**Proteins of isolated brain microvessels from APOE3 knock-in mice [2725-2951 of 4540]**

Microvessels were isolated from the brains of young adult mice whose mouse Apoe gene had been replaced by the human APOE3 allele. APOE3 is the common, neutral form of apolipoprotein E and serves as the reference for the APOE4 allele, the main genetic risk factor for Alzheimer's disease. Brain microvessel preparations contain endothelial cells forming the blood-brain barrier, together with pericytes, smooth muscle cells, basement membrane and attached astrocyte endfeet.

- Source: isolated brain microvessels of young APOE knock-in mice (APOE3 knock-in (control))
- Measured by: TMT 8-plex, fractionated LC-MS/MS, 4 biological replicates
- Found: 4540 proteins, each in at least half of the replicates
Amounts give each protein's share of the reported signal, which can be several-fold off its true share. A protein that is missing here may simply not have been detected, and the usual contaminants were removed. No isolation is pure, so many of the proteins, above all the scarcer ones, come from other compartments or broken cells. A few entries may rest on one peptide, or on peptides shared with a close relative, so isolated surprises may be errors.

Nfyb (Nuclear transcription factor Y subunit beta) [P63139]: 76 ppm, known location: nucleus; Rps6kb1 (Ribosomal protein S6 kinase beta-1) [Q8BSK8]: 76 ppm, known location: cytoplasm and synapse; Wdr13 (WD repeat-containing protein 13) [Q91V09]: 76 ppm, known location: nucleus; Araf (Serine/threonine-protein kinase A-Raf) [P04627]: 76 ppm; Eif1ax (Eukaryotic translation initiation factor 1A, X-chromosomal) [Q8BMJ3]: 76 ppm, known location: cytoplasm; Sub1 (Activated RNA polymerase II transcriptional coactivator p15) [P11031]: 76 ppm, known location: nucleus; Chm (Rab proteins geranylgeranyltransferase component A 1) [Q9QXG2]: 76 ppm, known location: cytoplasm and cytosol; Nup62 (Nuclear pore glycoprotein p62) [Q63850]: 76 ppm, known location: nucleus and nuclear pore complex; Arhgap31 (Rho GTPase-activating protein 31) [A6X8Z5]: 76 ppm, known location: cell projection and lamellipodium; Ccdc12 (Coiled-coil domain-containing protein 12) [Q8R344]: 76 ppm; Vps50 (Syndetin) [Q8CI71]: 76 ppm, known location: recycling endosome and membrane; Dab2 (Disabled homolog 2) [P98078]: 76 ppm, known location: cytoplasmic vesicle and clathrin-coated vesicle membrane; Anapc7 (Anaphase-promoting complex subunit 7) [D3YU58]: 75 ppm; Smpd1 (Sphingomyelin phosphodiesterase) [Q04519]: 75 ppm, known location: lysosome and lipid droplet; Tmf1 (TATA element modulatory factor) [B9EKI3]: 75 ppm, known location: cytoplasm and nucleus; 1810009J06Rik (RIKEN cDNA 1810009J06 gene) [Q9CPN7]: 75 ppm; Preb (Guanine nucleotide-exchange factor SEC12) [Q9WUQ2]: 75 ppm, known location: endoplasmic reticulum and nucleus; Dnajb14 (DnaJ homolog subfamily B member 14) [Q149L6]: 75 ppm, known location: endoplasmic reticulum and nucleus; Sgms1 (Phosphatidylcholine:ceramide cholinephosphotransferase 1) [Q8VCQ6]: 75 ppm, known location: Golgi; Tsc22d1 (TSC22 domain family protein 1) [P62500]: 75 ppm, known location: cytoplasm and nucleus; Rps17 (Small ribosomal subunit protein eS17) [P63276]: 75 ppm, known location: cytoplasm and nucleus; Dnaja3 (DnaJ homolog subfamily A member 3, mitochondrial) [Q99M87]: 75 ppm, known location: mitochondrion and cytoplasm; Rps9 (Small ribosomal subunit protein uS4) [Q6ZWN5]: 75 ppm, known location: cytoplasm and nucleus; Map1lc3a (Microtubule-associated protein 1 light chain 3 alpha) [Q91VR7]: 75 ppm, known location: endomembrane system and cytoplasmic vesicle; Surf1 (Surfeit locus protein 1) [P09925]: 75 ppm, known location: mitochondrion; Taf15 (TAF15 RNA polymerase II, TATA box binding protein (TBP)-associated factor) [Q8BQ46]: 75 ppm; Ndufab1 (Acyl carrier protein) [F8WJ64]: 75 ppm.
Lsamp (Limbic system-associated membrane protein) [Q3TYE5]: 75 ppm; Gars1 (Glycine--tRNA ligase) [Q9CZD3]: 75 ppm, known location: cytoplasm and mitochondrion; Nop9 (Nucleolar protein 9) [Q8BMC4]: 75 ppm; Tmem63a (Mechanosensitive cation channel TMEM63A) [Q91YT8]: 74 ppm, known location: lysosome and early endosome membrane; Srp54 (Signal recognition particle subunit SRP54) [P14576]: 74 ppm, known location: nucleus and cytoplasm; Plbd2 (Putative phospholipase B-like 2) [Q3TCN2]: 74 ppm, known location: lysosome; Tbxa2r (Thromboxane A2 receptor) [P30987]: 74 ppm, known location: cell membrane; Rps26 (Small ribosomal subunit protein eS26) [P62855]: 74 ppm, known location: cytoplasm and cytosol; Bptf (Bromodomain PHD finger transcription factor) [E9Q6A7]: 74 ppm; Fkbp1a (Peptidyl-prolyl cis-trans isomerase FKBP1A) [P26883]: 74 ppm, known location: cytoplasm and cytosol; Emc3 (ER membrane protein complex subunit 3) [Q99KI3]: 74 ppm, known location: endoplasmic reticulum; Sh3bgrl2 (SH3 domain-binding glutamic acid-rich-like protein) [A0A087WS96]: 74 ppm; B3glct (Beta-1,3-glucosyltransferase) [Q8BHT6]: 74 ppm, known location: endoplasmic reticulum; Dpp4 (Dipeptidyl peptidase 4) [P28843]: 74 ppm, known location: secreted and cell membrane; Hbb-b1 (Hemoglobin subunit beta-1) [P02088]: 74 ppm; Zc3h14 (Zinc finger CCCH domain-containing protein 14) [Q8BJ05]: 74 ppm, known location: nucleus; Pfdn6 (Prefoldin subunit 6) [Q03958]: 74 ppm; Rps15 (Small ribosomal subunit protein uS19) [P62843]: 74 ppm, known location: cytoplasm; Vps33b (Vacuolar protein sorting-associated protein 33B) [P59016]: 74 ppm, known location: late endosome membrane and lysosome; Impa1 (Inositol-1-monophosphatase) [Q924B0]: 73 ppm; Tgfb2 (Transforming growth factor beta-2 proprotein) [P27090]: 73 ppm, known location: secreted and extracellular space; Gm29609 (General transcription factor 3C polypeptide 2) [Q3UU56]: 73 ppm; Vps37b (Vacuolar protein sorting-associated protein 37B) [Q8R0J7]: 73 ppm, known location: late endosome membrane; Tbca (Tubulin-specific chaperone A) [A0A1Y7VJ48]: 73 ppm; Eif5 (Eukaryotic translation initiation factor 5) [P59325]: 73 ppm, known location: cytoplasm; Xrn1 (5'-3' exoribonuclease 1) [A0A087WQN7]: 73 ppm; Rhbdf2 (Inactive rhomboid protein 2) [Q80WQ6]: 73 ppm, known location: endoplasmic reticulum.
Rpp30 (Ribonuclease P protein subunit p30) [O88796]: 73 ppm, known location: nucleus and nucleolus; Gm2a (Ganglioside GM2 activator) [Q60648]: 73 ppm, known location: lysosome; Rigi (Antiviral innate immune response receptor RIG-I) [Q6Q899]: 73 ppm, known location: cytoplasm and cell projection; Lmod1 (Leiomodin-1) [Q8BVA4]: 73 ppm, known location: cytoplasm and myofibril; Ubqln1 (Ubiquilin-1) [Q8R317]: 73 ppm, known location: nucleus and cytoplasm; Synpo2 (Synaptopodin-2) [E9Q1U2]: 73 ppm; Elp3 (Elongator complex protein 3) [Q9CZX0]: 73 ppm, known location: cytoplasm and nucleus; Fmr1 (Fragile X messenger ribonucleoprotein 1) [P35922]: 73 ppm, known location: cytoplasm and cytoplasmic ribonucleoprotein granule; Fahd2a (Oxaloacetate tautomerase Fahd2a, mitochondrial) [Q3TC72]: 73 ppm, known location: mitochondrion; Ifitm3 (Interferon-induced transmembrane protein 3) [Q9CQW9]: 73 ppm, known location: cell membrane and late endosome membrane; Fyttd1 (UAP56-interacting factor) [Q91Z49]: 72 ppm, known location: nucleus and nucleoplasm; Slfn5 (Schlafen family member 5) [Q8CBA2]: 72 ppm; Cops7a (COP9 signalosome complex subunit 7a) [Q9CZ04]: 72 ppm, known location: cytoplasm and nucleus; Ufd1 (Ubiquitin recognition factor in ER-associated degradation protein 1) [P70362]: 72 ppm, known location: nucleus and cytoplasm; Zfp37 (Zinc finger protein 37) [P17141]: 72 ppm, known location: nucleus; Pxn (Paxillin) [F8VQ28]: 72 ppm; Nck2 (Cytoplasmic protein NCK2) [O55033]: 72 ppm, known location: cytoplasm and endoplasmic reticulum; Mycbp (c-Myc-binding protein) [Q9EQS3]: 72 ppm, known location: cytoplasm and nucleus; Mrps18a (Large ribosomal subunit protein mL66) [Q99N85]: 72 ppm, known location: mitochondrion; Alkbh5 (RNA demethylase ALKBH5) [Q3TSG4]: 72 ppm, known location: nucleus; Alg5 (Dolichyl-phosphate beta-glucosyltransferase) [Q9DB25]: 72 ppm, known location: endoplasmic reticulum; Smim8 (Small integral membrane protein 8) [Q9CQQ0]: 72 ppm, known location: membrane; Exoc3l1 (Exocyst complex component 3-like protein) [Q8BI71]: 72 ppm, known location: cytoplasmic vesicle and secretory vesicle; Ap1b1 (AP-1 complex subunit beta-1) [O35643]: 72 ppm, known location: cytoplasmic vesicle and clathrin-coated vesicle membrane; Snrpc (U1 small nuclear ribonucleoprotein C) [Q62241]: 72 ppm, known location: nucleus; Rnps1 (RNA-binding protein with serine-rich domain 1) [Q99M28]: 72 ppm, known location: nucleus and cytoplasm; Gprc5c (G protein-coupled receptor, family C, group 5, member C) [I7HPW4]: 72 ppm.
Slco1a4 (Solute carrier organic anion transporter family member 1A4) [Q9EP96]: 72 ppm, known location: cell membrane; Eloa (Elongin-A) [Q8CB77]: 72 ppm, known location: nucleus; Gnai3 (Guanine nucleotide-binding protein G(i) subunit alpha-3) [Q9DC51]: 72 ppm, known location: cytoplasm and cell membrane; Slc12a5 (Solute carrier family 12 member 5) [Q91V14]: 71 ppm, known location: cell membrane and cell projection; Atp1b1 (Sodium/potassium-transporting ATPase subunit beta-1) [P14094]: 71 ppm, known location: cell membrane and apical cell membrane; Prdx2 (Peroxiredoxin-2) [Q61171]: 71 ppm, known location: cytoplasm; Poldip2 (Polymerase delta-interacting protein 2) [Q91VA6]: 71 ppm, known location: mitochondrion and nucleus; Pitpnm1 (Membrane-associated phosphatidylinositol transfer protein 1) [O35954]: 71 ppm, known location: cytoplasm and Golgi; Arvcf (Splicing regulator ARVCF) [P98203]: 71 ppm, known location: cell junction and adherens junction; Fdx1 (Adrenodoxin, mitochondrial) [P46656]: 71 ppm, known location: mitochondrion; Serpinb9 (Leukocyte elastase inhibitor) [O08797]: 71 ppm; Gsr (Glutathione reductase, mitochondrial) [P47791]: 71 ppm, known location: mitochondrion and cytoplasm; Golph3 (Golgi phosphoprotein 3) [Q9CRA5]: 71 ppm, known location: Golgi and mitochondrion; Dgkb (Diacylglycerol kinase beta) [Q6NS52]: 71 ppm, known location: postsynaptic cell membrane and cell membrane; Itm2c (Integral membrane protein 2C) [Q91VK4]: 71 ppm, known location: lysosome and cell membrane; Mycbp2 (E3 ubiquitin-protein ligase MYCBP2) [Q7TPH6]: 71 ppm, known location: nucleus and cell projection; Grhpr (Glyoxylate reductase/hydroxypyruvate reductase) [Q91Z53]: 71 ppm; Asap1 (Arf-GAP with SH3 domain, ANK repeat and PH domain-containing protein 1) [Q9QWY8]: 71 ppm, known location: cytoplasm and membrane; Smim20 (Small integral membrane protein 20) [D3Z7Q2]: 71 ppm, known location: mitochondrion and secreted; Bltp2 (Bridge-like lipid transfer protein family member 2) [Q5SYL3]: 71 ppm, known location: cell membrane and endoplasmic reticulum; Snrpg (Small nuclear ribonucleoprotein G) [P62309]: 71 ppm, known location: cytoplasm and cytosol; Xpnpep1 (Xaa-Pro aminopeptidase 1) [Q6P1B1]: 71 ppm, known location: cytoplasm and cytosol; Ndufs5 (NADH dehydrogenase [ubiquinone] iron-sulfur protein 5) [Q99LY9]: 71 ppm, known location: mitochondrion; Sirt2 (NAD-dependent protein deacetylase) [A0A140LHL5]: 71 ppm; Rheb (GTP-binding protein Rheb) [Q921J2]: 71 ppm, known location: endomembrane system and lysosome; Rexo2 (Oligoribonuclease, mitochondrial) [Q9D8S4]: 70 ppm, known location: mitochondrion and cytoplasm; Lypla2 (Acyl-protein thioesterase 2) [Q9WTL7]: 70 ppm, known location: cytoplasm.
Pick1 (PRKCA-binding protein) [Q62083]: 70 ppm, known location: cytoplasm and perinuclear region; Cyp51a1 (Lanosterol 14-alpha demethylase) [Q8K0C4]: 70 ppm, known location: endoplasmic reticulum and microsome membrane; Ncbp1 (Nuclear cap-binding protein subunit 1) [Q3UYV9]: 70 ppm, known location: nucleus and cytoplasm; Dpy30 (Protein dpy-30 homolog) [Q99LT0]: 70 ppm, known location: nucleus and Golgi; Pafah1b2 (Platelet-activating factor acetylhydrolase IB subunit alpha2) [Q61206]: 70 ppm, known location: cytoplasm; Ralbp1 (RalA-binding protein 1) [Q62172]: 70 ppm, known location: cell membrane and cytoplasm; Nup107 (Nuclear pore complex protein Nup107) [Q8BH74]: 70 ppm, known location: nucleus and nuclear pore complex; Mrps25 (Small ribosomal subunit protein mS25) [Q9D125]: 70 ppm, known location: mitochondrion; Naa35 (N-alpha-acetyltransferase 35, NatC auxiliary subunit) [Q6PHQ8]: 69 ppm, known location: cytoplasm; Mras (Ras-related protein M-Ras) [O08989]: 69 ppm, known location: cell membrane; Utp4 (U3 small nucleolar RNA-associated protein 4 homolog) [Q8R2N2]: 69 ppm, known location: nucleus and nucleolus; Cntn1 (Contactin-1) [P12960]: 69 ppm, known location: cell membrane; Ubr3 (E3 ubiquitin-protein ligase UBR3) [Q5U430]: 69 ppm, known location: membrane; Gbe1 (1,4-alpha-glucan-branching enzyme) [Q9D6Y9]: 69 ppm; Ly6h (Lymphocyte antigen 6 complex, locus H) [Q8K356]: 69 ppm; C1d (Nuclear nucleic acid-binding protein C1D) [O35473]: 69 ppm, known location: nucleus and cytoplasm; Ano10 (Anoctamin-10) [Q8BH79]: 69 ppm, known location: cell membrane; Arsb (Arylsulfatase B) [A0A0R4J138]: 69 ppm; Ccnk (Cyclin-K) [O88874]: 69 ppm, known location: nucleus; Ppil1 (Peptidyl-prolyl cis-trans isomerase-like 1) [Q9D0W5]: 69 ppm, known location: nucleus; Rhog (Rho-related GTP-binding protein RhoG) [P84096]: 69 ppm, known location: cell membrane; Ppil4 (Peptidyl-prolyl cis-trans isomerase-like 4) [Q9CXG3]: 69 ppm, known location: nucleus; Ppil3 (Peptidyl-prolyl cis-trans isomerase-like 3) [Q9D6L8]: 69 ppm; Copg1 (Coatomer subunit gamma-1) [Q9QZE5]: 69 ppm, known location: cytoplasm and cytosol; Xpr1 (Solute carrier family 53 member 1) [Q9Z0U0]: 69 ppm, known location: cell membrane; Wls (Protein wntless homolog) [Q6DID7]: 69 ppm, known location: Golgi and cytoplasmic vesicle membrane; S100a11 (Protein S100-A11) [P50543]: 69 ppm, known location: cytoplasm and nucleus.
Gstm7 (Glutathione S-transferase Mu 7) [Q80W21]: 69 ppm, known location: cytoplasm; Diablo (Diablo IAP-binding mitochondrial protein) [Q9JIQ3]: 69 ppm, known location: mitochondrion and cytoplasm; Ddx3y (ATP-dependent RNA helicase DDX3Y) [Q62095]: 69 ppm, known location: cytoplasm and nucleus; Sos2 (Son of sevenless homolog 2) [Q02384]: 69 ppm; Stat1 (Signal transducer and activator of transcription) [Q8C3V4]: 69 ppm; Tlr3 (Toll-like receptor 3) [Q99MB1]: 69 ppm, known location: endoplasmic reticulum and endosome membrane; Zc3h15 (Zinc finger CCCH domain-containing protein 15) [Q3TIV5]: 69 ppm, known location: cytoplasm and nucleus; Atp1b3 (Sodium/potassium-transporting ATPase subunit beta-3) [P97370]: 69 ppm, known location: apical cell membrane and basolateral cell membrane; Aldh3b1 (Aldehyde dehydrogenase family 3 member B1) [Q80VQ0]: 69 ppm, known location: cell membrane; Elavl3 (ELAV-like protein 3) [Q60900]: 68 ppm; Sptlc1 (Serine palmitoyltransferase 1) [O35704]: 68 ppm, known location: endoplasmic reticulum; Gosr1 (Golgi SNAP receptor complex member 1) [O88630]: 68 ppm, known location: Golgi; Phf3 (PHD finger protein 3) [B2RQG2]: 68 ppm; Cog5 (Conserved oligomeric Golgi complex subunit 5) [Q8C0L8]: 68 ppm, known location: cytoplasm and cytosol; Rnmt (mRNA cap guanine-N(7) methyltransferase) [Q9D0L8]: 68 ppm, known location: nucleus; Slc25a45 (Solute carrier family 25 member 45) [D3Z5G2]: 68 ppm; Gpr107 (Protein GPR107) [Q8BUV8]: 68 ppm, known location: cell membrane and Golgi; Gmps (GMP synthase [glutamine-hydrolyzing]) [Q3THK7]: 68 ppm, known location: cytoplasm and cytosol; Zmynd8 (Zinc finger, MYND-type-containing 8) [A2A482]: 68 ppm; Reck (Reversion-inducing cysteine-rich protein with Kazal motifs) [Q9Z0J1]: 68 ppm, known location: cell membrane; Plg (Plasminogen) [P20918]: 68 ppm, known location: secreted; Lztfl1 (Leucine zipper transcription factor-like protein 1) [A0A1L1SSX7]: 68 ppm; Acsl4 (Long-chain-fatty-acid--CoA ligase 4) [Q9QUJ7]: 68 ppm, known location: mitochondrion and peroxisome; Itga8 (Integrin alpha-8) [A2ARA8]: 68 ppm, known location: membrane and cell membrane; Ccdc91 (Coiled-coil domain-containing protein 91) [Q9D8L5]: 68 ppm, known location: membrane and Golgi; Jph3 (Junctophilin-3) [Q9ET77]: 68 ppm, known location: cell membrane and endoplasmic reticulum; Ptrh2 (Peptidyl-tRNA hydrolase 2, mitochondrial) [Q8R2Y8]: 68 ppm, known location: mitochondrion.
Syngap1 (Ras/Rap GTPase-activating protein SynGAP) [F6SEU4]: 68 ppm, known location: membrane and synapse; Cmss1 (Protein CMSS1) [Q9CZT6]: 68 ppm; Rpl7l1 (Large ribosomal subunit protein uL30-like 1) [Q9D8M4]: 68 ppm; Emilin1 (EMILIN-1) [Q99K41]: 68 ppm, known location: secreted and extracellular space; Babam1 (BRISC and BRCA1-A complex member 1) [Q3UI43]: 68 ppm, known location: cytoplasm and nucleus; Cd200 (OX-2 membrane glycoprotein) [O54901]: 68 ppm, known location: cell membrane; Wfdc1 (WAP four-disulfide core domain protein 1) [Q9ESH5]: 68 ppm, known location: secreted; Nit2 (Omega-amidase NIT2) [Q9JHW2]: 68 ppm, known location: cytoplasm; Psmb1 (Proteasome subunit beta type-1) [O09061]: 68 ppm, known location: cytoplasm and nucleus; Smg6 (Telomerase-binding protein EST1A) [P61406]: 68 ppm, known location: nucleus and nucleolus; Camk1 (Calcium/calmodulin-dependent protein kinase type 1) [Q91YS8]: 67 ppm, known location: cytoplasm and nucleus; Sv2a (Synaptic vesicle glycoprotein 2A) [Q9JIS5]: 67 ppm, known location: presynapse and cytoplasmic vesicle; Stx6 (Syntaxin-6) [Q9JKK1]: 67 ppm, known location: Golgi and recycling endosome membrane; Ikbkg (NF-kappa-B essential modulator) [E9Q2Y3]: 67 ppm; Uqcc2 (Ubiquinol-cytochrome c reductase complex assembly factor 2) [Q9CQY6]: 67 ppm, known location: mitochondrion; Ppm1l (Protein phosphatase 1L) [Q8BHN0]: 67 ppm, known location: membrane; Helz2 (3'-5' exoribonuclease HELZ2) [E9QAM5]: 67 ppm, known location: cytoplasm; Trappc4 (Trafficking protein particle complex subunit 4) [Q9ES56]: 67 ppm, known location: postsynaptic cell membrane and Golgi; Sh3d21 (SH3 domain-containing protein 21) [Q7TSG5]: 67 ppm; Vasn (Vasorin) [Q9CZT5]: 67 ppm, known location: membrane; Ube2n (Ubiquitin-conjugating enzyme E2 N) [P61089]: 67 ppm, known location: nucleus and cytoplasm; Atp5mf (ATP synthase F(0) complex subunit f, mitochondrial) [P56135]: 67 ppm, known location: mitochondrion; Mrpl9 (Large ribosomal subunit protein bL9m) [Q99N94]: 67 ppm, known location: mitochondrion; Chchd4 (Mitochondrial intermembrane space import and assembly protein 40) [Q8VEA4]: 67 ppm, known location: mitochondrion; Shfl (Shiftless antiviral inhibitor of ribosomal frameshifting protein homolog) [Q8CAK3]: 67 ppm, known location: cytoplasm and nucleus; Prrc1 (Protein PRRC1) [Q3UPH1]: 67 ppm, known location: Golgi and cytoplasm; C1qbp (Complement component 1 Q subcomponent-binding protein, mitochondrial) [O35658]: 67 ppm, known location: mitochondrion and nucleus.
Pgm1 (Phosphoglucomutase-1) [Q9D0F9]: 67 ppm, known location: cytoplasm; Psmb7 (Proteasome subunit beta type-7) [P70195]: 67 ppm, known location: cytoplasm and nucleus; Tmem175 (Endosomal/lysosomal proton channel TMEM175) [Q9CXY1]: 67 ppm, known location: endosome membrane and lysosome; Cbr3 (Carbonyl reductase [NADPH] 3) [Q8K354]: 67 ppm, known location: cytoplasm; Rps24 (Small ribosomal subunit protein eS24) [P62849]: 67 ppm, known location: cytoplasm and nucleus; Zbtb16 (Zinc finger and BTB domain containing 16) [Q3UQ17]: 67 ppm; Mark3 (MAP/microtubule affinity-regulating kinase 3) [Q03141]: 67 ppm, known location: cell membrane and cell projection; Ctbs (Di-N-acetylchitobiase) [Q8R242]: 67 ppm, known location: lysosome; Slc6a9 (Sodium- and chloride-dependent glycine transporter 1) [P28571]: 66 ppm, known location: cell membrane; Carmil1 (F-actin-uncapping protein LRRC16A) [Q6EDY6]: 66 ppm, known location: cytoplasm and cytoskeleton; Gid8 (Glucose-induced degradation protein 8 homolog) [Q9D7M1]: 66 ppm, known location: cytoplasm and nucleus; Rufy2 (RUN and FYVE domain-containing protein 2) [Q8R4C2]: 66 ppm, known location: nucleus; Eif2b5 (Translation initiation factor eIF2B subunit epsilon) [Q8CHW4]: 66 ppm, known location: cytoplasm and cytosol; Adss1 (Adenylosuccinate synthetase isozyme 1) [P28650]: 66 ppm, known location: cytoplasm and membrane; Gnao1 (Guanine nucleotide-binding protein G(o) subunit alpha) [P18872]: 66 ppm, known location: cell membrane and membrane; Dsp (Desmoplakin) [E9Q557]: 66 ppm, known location: cell junction and desmosome; Lpcat1 (Lysophosphatidylcholine acyltransferase 1) [Q3TFD2]: 66 ppm, known location: endoplasmic reticulum and Golgi; Lxn (Latexin) [P70202]: 66 ppm, known location: cytoplasm; Appl2 (DCC-interacting protein 13-beta) [Q8K3G9]: 66 ppm, known location: early endosome membrane and nucleus; Grm7 (Metabotropic glutamate receptor 7) [G5E8D5]: 66 ppm; Mtmr2 (Phosphatidylinositol-3,5-bisphosphate 3-phosphatase MTMR2) [Q9Z2D1]: 66 ppm, known location: cytoplasm and early endosome membrane; Angel2 (Protein angel homolog 2) [Q8K1C0]: 66 ppm; Mfn2 (Mitofusin-2) [Q80U63]: 66 ppm, known location: mitochondrion; Tapt1 (Transmembrane anterior posterior transformation protein 1) [Q4VBD2]: 66 ppm, known location: cytoplasm and cytoskeleton; Irf6 (Interferon regulatory factor 6) [P97431]: 66 ppm, known location: nucleus and cytoplasm; Fkbp2 (Peptidyl-prolyl cis-trans isomerase FKBP2) [P45878]: 66 ppm, known location: endoplasmic reticulum; Bcl7c (B-cell CLL/lymphoma 7 protein family member C) [A0A0U1RNX8]: 66 ppm.
Borcs6 (BLOC-1-related complex subunit 6) [Q9D6W8]: 65 ppm, known location: lysosome; Slc30a10 (Calcium/manganese antiporter SLC30A10) [Q3UVU3]: 65 ppm, known location: cell membrane and Golgi; Clec10a (C-type lectin domain family 10 member A) [P49300]: 65 ppm, known location: membrane; Gcdh (Glutaryl-CoA dehydrogenase, mitochondrial) [A0A0A0MQ68]: 65 ppm; Arid4a (AT-rich interactive domain-containing protein 4A) [F8VPQ2]: 65 ppm, known location: nucleus; Rbpms (RNA-binding protein with multiple splicing) [Q9WVB0]: 65 ppm, known location: nucleus and cytoplasm; Sf3a2 (Splicing factor 3A subunit 2) [G3UVU2]: 65 ppm; Rft1 (Man(5)GlcNAc(2)-PP-dolichol translocation protein RFT1) [Q8C3B8]: 65 ppm, known location: endoplasmic reticulum; Cbln2 (Cerebellin-2) [Q8BGU2]: 65 ppm, known location: secreted; Cdv3 (Protein CDV3) [Q4VAA2]: 65 ppm, known location: cytoplasm; Atp10a (Phospholipid-transporting ATPase VA) [O54827]: 65 ppm, known location: cell membrane and endoplasmic reticulum.